# NADH dehydrogenase [ubiquinone] 1 alpha subcomplex subunit 4 (RHTO_04891) in Rhodotorula toruloides

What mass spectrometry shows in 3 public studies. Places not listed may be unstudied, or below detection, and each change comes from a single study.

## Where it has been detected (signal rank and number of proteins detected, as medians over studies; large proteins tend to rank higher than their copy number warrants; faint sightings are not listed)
cultured cells [no. 370 of 2400 (2 studies, 250 to 490)]

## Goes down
168 h late stationary phase vs 48 h exponential phase — Rhodotorula toruloides cells grown on xylose in batch bioreactors — quantified only in Reference 48 h (n=3)
xylose vs glucose as carbon source, exponential phase — Rhodotorula toruloides CCT 7815 cells grown in batch bioreactors in chemically defined mineral medium — 8.1× (n=2)